## Dmel\CG9391 – Inositol-1-monophosphatase in Drosophila melanogaster [Q7KTW5]

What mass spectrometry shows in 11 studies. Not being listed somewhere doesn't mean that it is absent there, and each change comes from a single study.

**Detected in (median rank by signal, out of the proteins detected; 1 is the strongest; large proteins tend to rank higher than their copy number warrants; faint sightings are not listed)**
testis | rank 380 of 5700 (1 study)
head | rank 460 of 5100 (2 studies, 380 to 540)
whole body | rank 780 of 4300 (2 studies, 760 to 800)
S2 cells (Drosophila melanogaster with Cricket paralysis virus) | rank 520 of 1400 (1 study)
S2 cells | rank 540 of 1400 (1 study)
midgut | rank 880 of 2400 (1 study)
prepupa | rank 1700 of 6900 (1 study)
embryo | rank 930 of 1600 (1 study)
larva | rank 1700 of 5100 (2 studies, 860 to 2600)

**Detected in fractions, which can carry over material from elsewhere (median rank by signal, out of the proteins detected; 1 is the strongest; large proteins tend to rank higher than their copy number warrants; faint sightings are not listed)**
L2-4 cells, cytoplasm | rank 280 of 3300 (1 study)
L2-4 cells, membranes | rank 480 of 3900 (1 study)
L2-4 cells, soluble nuclear extract | rank 600 of 3800 (1 study)
L2-4 cells, chromatin | rank 580 of 3400 (1 study)
brain, mitochondria | rank 460 of 2000 (1 study)

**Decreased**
POLγ exonuclease-deficient mtDNA mutator vs tamas wild-type control, in fat body of third instar Drosophila melanogaster larvae: 1.6x (n=4)